Extracellular proteome of Pseudomonas aeruginosa PA14 treated with analog C01 versus the natural Las signal 3-oxo-C12-homoserine lactone

In Pseudomonas aeruginosa the Las quorum-sensing system sits at the top of a regulatory hierarchy. Its receptor, LasR, binds N-3-oxo-dodecanoyl-L-homoserine lactone (3O-C12-HSL) and induces secreted proteases, toxins and other virulence factors. PA14 cultures in minimal medium were grown for 18 h with 50 µM of either the natural signal or C01, a Boc-modified analog designed as a LasR antagonist, and the proteins in the culture supernatants were compared.

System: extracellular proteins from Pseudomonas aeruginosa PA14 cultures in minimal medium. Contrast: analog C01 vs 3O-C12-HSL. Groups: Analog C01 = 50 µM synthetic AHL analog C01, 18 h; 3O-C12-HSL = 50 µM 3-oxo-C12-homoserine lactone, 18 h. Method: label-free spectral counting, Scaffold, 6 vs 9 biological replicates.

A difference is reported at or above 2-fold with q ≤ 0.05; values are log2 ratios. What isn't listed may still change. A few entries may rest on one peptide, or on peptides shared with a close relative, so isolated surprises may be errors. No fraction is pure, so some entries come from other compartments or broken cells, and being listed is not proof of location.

Of 1048 proteins compared, 2 were higher and 10 lower in “Analog C01” than in “3O-C12-HSL”.

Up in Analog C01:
- phuT Fe/B12 periplasmic-binding domain-containing protein; +2.0, 6/6 agree, q=0.02
- arcB Ornithine carbamoyltransferase, catabolic; +1.9, 6/6 agree, q=0.04

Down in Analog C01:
- flgL Flagellar hook-associated protein type 3 FlgL; -3.8, 6/6 agree, q=0.0003
- flgK Flagellar hook-associated protein 1; -3.6, 6/6 agree, q=0.0002
- davD Glutarate-semialdehyde dehydrogenase; -3.0, 6/6 agree, q=0.0002
- lap Aminopeptidase; -2.6, 6/6 agree, q=0.0003
- PA4625 Haemagg_act domain-containing protein; -1.7, 6/6 agree, q=0.002
- PA3309 Usp domain-containing protein; -1.7, 6/6 agree, q=0.02
- gdhA Glutamate dehydrogenase; -1.4, 6/6 agree, q=0.03
- fliD B-type flagellar hook-associated protein 2; -1.1, 6/6 agree, q=0.02
- PA2462 Cluster of Haemagg_act domain-containing protein; -1.0, 6/6 agree, q=0.01

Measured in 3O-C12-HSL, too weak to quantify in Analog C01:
- hcp1 Protein hcp1; 9/9 replicates

The proteins lower with C01 than with the natural signal include the flagellar hook-associated proteins FlgL, FlgK and FliD and the aminopeptidase Lap. Hcp1, the tube protein of the type VI secretion system, was not detected with C01. These fit a weaker Las-driven response under the analog, whereas the catabolic ornithine carbamoyltransferase ArcB and the heme-uptake binding protein PhuT are higher.